**Arabidopsis thaliana At5g40420 Oleosin 21.2 kDa**

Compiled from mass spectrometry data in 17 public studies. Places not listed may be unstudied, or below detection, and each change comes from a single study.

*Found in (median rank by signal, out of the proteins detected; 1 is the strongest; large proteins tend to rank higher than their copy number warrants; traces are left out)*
dry seed  rank 5 of 2800 (1 study)
seed  rank 28 of 1400 (3 studies, 6 to 39)
seedling  rank 400 of 4900 (7 studies, 18 to 3700)

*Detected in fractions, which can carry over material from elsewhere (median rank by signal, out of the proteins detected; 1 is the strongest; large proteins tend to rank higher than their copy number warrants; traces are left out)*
seed, monosomes  rank 3 of 6300 (1 study)
seed, polysomes  rank 3 of 5300 (1 study)
seed, heat-stable proteome  rank 69 of 250 (1 study)

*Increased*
gnat7 knockout vs wild type [rosette leaves of 7-week-old Arabidopsis thaliana Col-0 plants grown in short days]: 2.8× (n=4)
Cvi-0 vs Col-0, imbibed seeds, monosomal fraction [seeds of Arabidopsis thaliana accession Cvi-0 vs seeds of Arabidopsis thaliana accession Col-0]: 4.6× (n=3)
lincomycin vs untreated, in Col-0 [6-day-old Arabidopsis thaliana Col-0 seedlings]: 2× (n=3)
lon1-1 mutant vs wild type Col-0 [8-day-old dark-grown seedlings of Arabidopsis thaliana]: 2.1× (n=3)

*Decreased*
YFP-AFP2 overexpression vs dwa1 dwa2 double mutant, both in dwa1 dwa2 background [dry seeds of Arabidopsis thaliana]: 1.6× (n=3)
48 h vs 26 h after imbibition [seeds of Arabidopsis thaliana Col-0]: 2.6× (n=3)
72 h vs 48 h after imbibition [seeds of Arabidopsis thaliana Col-0]: 25× (n=3)
imbibed (48 h) vs freshly harvested seeds, polysomal fraction [seeds of Arabidopsis thaliana accession Col-0]: 3.1× (n=3)
24 h white light vs 0 h (etiolated) [whole seedlings of Arabidopsis thaliana Col-0 grown 3 days in the dark]: 2.4× (n=3)
48 h white light vs 0 h (etiolated) [whole seedlings of Arabidopsis thaliana Col-0 grown 3 days in the dark]: 3.4× (n=3)
72 h white light vs 0 h (etiolated) [whole seedlings of Arabidopsis thaliana Col-0 grown 3 days in the dark]: 4.8× (n=3)
96 h white light vs 0 h (etiolated) [whole seedlings of Arabidopsis thaliana Col-0 grown 3 days in the dark]: 3.9× (n=3)
heterozygous uS10c deletion vs wild type [3-day-old Arabidopsis thaliana seedlings]: 2.6× (n=3)
bpg2 mutant with heterozygous uS10c deletion vs wild type [3-day-old Arabidopsis thaliana seedlings]: 1.6× (n=3)

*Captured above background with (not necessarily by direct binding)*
nuclear TurboID-YFP-NLS vs wild type, both with 50 µM biotin for 3 h [streptavidin pull-downs from 5-day-old Arabidopsis thaliana seedlings]: 3.7× (n=3)
3HA-FBW2 pull-down vs Col-0 control [anti-HA immunoprecipitates from Arabidopsis thaliana seedlings]: 5.3× (n=4)